## Cryptococcus neoformans CNAG_07561 (6-phosphogluconate dehydrogenase, decarboxylating)

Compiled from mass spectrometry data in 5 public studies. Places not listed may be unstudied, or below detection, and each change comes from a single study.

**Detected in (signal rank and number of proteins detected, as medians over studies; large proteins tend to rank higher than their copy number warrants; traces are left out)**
cultured cells [#19 of 2700 (3 studies, 18 to 32)]

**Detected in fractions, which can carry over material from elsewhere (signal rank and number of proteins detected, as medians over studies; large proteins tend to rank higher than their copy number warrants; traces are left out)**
cultured cells, cytoplasm [#4 of 820 (1 study)]

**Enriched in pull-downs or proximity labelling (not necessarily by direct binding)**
Dnj4-HA pull-down vs untagged wild-type control, in anti-HA pull-downs from Cryptococcus neoformans var. grubii H99 cells grown in YPD: 2.7x (n=2)